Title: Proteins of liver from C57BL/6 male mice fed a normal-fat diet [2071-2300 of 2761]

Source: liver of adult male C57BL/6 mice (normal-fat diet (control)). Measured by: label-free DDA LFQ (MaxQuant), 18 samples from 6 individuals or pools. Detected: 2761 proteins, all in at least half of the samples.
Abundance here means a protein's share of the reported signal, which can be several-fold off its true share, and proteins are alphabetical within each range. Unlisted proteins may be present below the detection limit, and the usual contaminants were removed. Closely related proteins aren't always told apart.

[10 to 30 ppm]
Gene name	Accession
Acin1	Q9JIX8
Acot3	Q9QYR7
Acot7	Q91V12
Agmo	Q8BS35
Akap1	O08715
Aldoc	P05063
Araf	P04627
Arhgdib	Q61599
Arl6ip5	Q8R5J9
Arsb	P50429
Bcs1l	Q9CZP5
C5	P06684
C8a	Q8K182
Cask	O70589
Casp6	O08738
Cisd2	Q9CQB5
Ckb	Q04447
Coa7	Q921H9
Col4a1	P02463
Coq7	P97478
Crkl	P47941
Csrp1	P97315
Ctss	O70370
Dag1	Q62165
Ddx19a	Q61655
Ddx23	D3Z0M9
Dek	Q7TNV0
Dhrs3	O88876
Dtx3l	Q3UIR3
Dync1li1	Q8R1Q8
Edf1	Q9JMG1
Fbxo22	Q78JE5
Fbxo6	Q9QZN4
Gas2	P11862
Gfm2	Q8R2Q4
Gfpt1	P47856
Gltpd2	Q8K0R6
Gns	Q8BFR4
Hspa4l	P48722
Ifi35	Q9D8C4
Ifitm3	Q9CQW9
Igbp1	Q61249
Igtp	Q9DCE9
Ilf3	Q9Z1X4
Inpp1	P49442
Iscu	Q9D7P6
Kgd4	Q9CQX8
Klkb1	P26262
Ldhb	P16125
Lims1	Q99JW4
Mcat	Q8R3F5
Mrpl1	Q99N96
Mrpl10	Q3TBW2
Mrpl16	Q99N93
Mrpl19	Q9D338
Mrpl28	Q9D1B9
Mrpl39	Q9JKF7
Mrpl9	Q99N94
Mrps31	Q61733
Mrps5	Q99N87
Mrps7	Q80X85
Mrps9	Q9D7N3
Nadsyn1	Q711T7
Nans	Q99J77
Ndufaf2	Q59J78
Ndufb6	Q3UIU2
Nhp2	Q9CRB2
Nudcd1	Q6PIP5
Nudt21	Q9CQF3
Nup155	Q99P88
Pabpn1	Q8CCS6
Paqr9	Q6TCG2
Pex26	Q8BGI5
Pgam5	Q8BX10
Phkb	Q7TSH2
Pisd	Q8BSF4
Ppox	P51175
Ppp2r2a	Q6P1F6
Ppp2r5a	Q6PD03
Prcp	Q7TMR0
Psme3	P61290
Ptpa	P58389
Q8VE95	Q8VE95
Rala	P63321
Rbm25	B2RY56
Rbm3	O89086
Scamp1	Q8K021
Scarb1	Q61009
Sdsl	Q8R238
Sec16a	E9QAT4
Septin10	Q8C650
Serhl	Q9EPB5
Sirt5	Q8K2C6
Slc1a2	P43006
Slc6a12	P31651
Snap23	O09044
Snap47	Q8R570
Snrpe	P62305
Srr	Q9QZX7
Stam	P70297
Stx4	P70452
Stx5	Q8K1E0
Sypl1	O09117
Tapt1	Q4VBD2
Timm9	Q9WV98
Tmx1	Q8VBT0
Tns1	E9Q0S6
Tollip	Q9QZ06
Tor1aip1	Q921T2
Txndc15	Q6P6J9
U2surp	Q6NV83
Usp24	B1AY13
Vps36	Q91XD6

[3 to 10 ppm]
Symbol	Accession
Aarsd1	Q3THG9
Abcb8	Q9CXJ4
Abcf2	Q99LE6
Agk	Q9ESW4
Ankfy1	Q810B6
Anxa3	O35639
Apoa5	Q8C7G5
Arpc5l	Q9D898
Babam2	Q8K3W0
Bag3	Q9JLV1
Bdh2	Q8JZV9
Casp8	O89110
Ciao1	Q99KN2
Ciapin1	Q8WTY4
Ckap4	Q8BMK4
Col1a1	P11087
Cpne1	Q8C166
Csnk1a1	Q8BK63
Csnk2b	P67871
Ctbp1	O88712
Ctsf	Q9R013
Cul3	Q9JLV5
Cul5	Q9D5V5
Dcakd	Q8BHC4
Dhrs7l	A0A140LIS8
Dnajb12	Q9QYI4
Dnajb4	Q9D832
Dnajc13	G3X922
Dnajc7	Q9QYI3
Ecsit	Q9QZH6
Eif2s3y	Q9Z0N2
Elac2	Q80Y81
Epb41l2	O70318
Epb41l5	Q8BGS1
Eps15	P42567
Ero1b	Q8R2E9
Gabarapl1	Q8R3R8
Golga2	Q921M4
Gpat4	Q8K2C8
Grb2	Q60631
Grn	P28798
H1-5	P43276
Hgs	Q99LI8
Ier3ip1	Q9CR20
Iqgap1	Q9JKF1
Khdrbs1	Q60749
Kpna1	Q60960
Krt19	P19001
Lin7a	Q8JZS0
Lrrfip1	Q3UZ39
Map2k3	O09110
Mapk14	P47811
Marchf5	Q3KNM2
Mdp1	Q9D967
Mospd2	Q9CWP6
Mrpl13	Q9D1P0
Mrpl22	Q8BU88
Mrpl4	Q9DCU6
Mrpl40	Q9Z2Q5
Mrpl44	Q9CY73
Mrpl46	Q9EQI8
Mrps30	Q9D0G0
Mtfp1	Q9CRB8
Nif3l1	Q9EQ80
Nisch	Q80TM9
Nmi	O35309
Nnmt	O55239
Nop16	Q9CPT5
Npc1	O35604
Nqo1	Q64669
Nudcd2	Q9CQ48
Oxa1l	Q8BGA9
Oxnad1	Q8VE38
Parl	Q5XJY4
Pcdh1	Q8CFX3
Pcna	P17918
Pef1	Q8BFY6
Pfas	Q5SUR0
Phkg2	Q9DB30
Pmvk	Q9D1G2
Ppp6r3	Q922D4
Prxl2b	Q9DB60
Psip1	Q99JF8
Ptpmt1	Q66GT5
Ptpn11	P35235
Q5EBG8	Q5EBG8
Rab5a	Q9CQD1
Rbks	Q8R1Q9
Rbm8a	Q9CWZ3
Rpl22l1	Q9D7S7
Rras	P10833
Rsl1d1	Q8BVY0
Sco1	Q5SUC9
Sec16b	Q91XT4
Sec61g	P60060
Selenot	P62342
Sf3a2	Q62203
Sf3a3	Q9D554
Siae	P70665
Sirt3	Q8R104
Slc25a16	Q8C0K5
Slc33a1	Q99J27
Snrpg	P62309
Stx12	Q9ER00
Tgfbi	P82198
Timm13	P62075
Timm17b	Q9Z0V7
Tmem11	Q8BK08
Tmem126b	Q9D1R1
Tmx2	Q9D710
Tpm4	Q6IRU2
Trabd	Q99JY4
Tysnd1	Q9DBA6
Vps35l	Q8BWQ6
Wbp2	P97765
Zbtb8os	Q505B7
Zc3h15	Q3TIV5